**G1SYK4 (Complement C3), Oryctolagus cuniculus**

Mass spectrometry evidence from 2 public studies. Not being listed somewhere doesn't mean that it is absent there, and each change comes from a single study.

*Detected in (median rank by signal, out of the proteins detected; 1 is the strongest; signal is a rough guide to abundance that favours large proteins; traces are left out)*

* heart left ventricle; rank 1600 of 4300 (1 study)

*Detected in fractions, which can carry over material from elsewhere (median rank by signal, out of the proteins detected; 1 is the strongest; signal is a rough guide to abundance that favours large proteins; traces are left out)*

* blood serum, depleted of abundant proteins; rank 58 of 310 (1 study)
* blood serum, depleted of abundant proteins (Oryctolagus cuniculus with Schistosoma japonicum); rank 65 of 280 (1 study)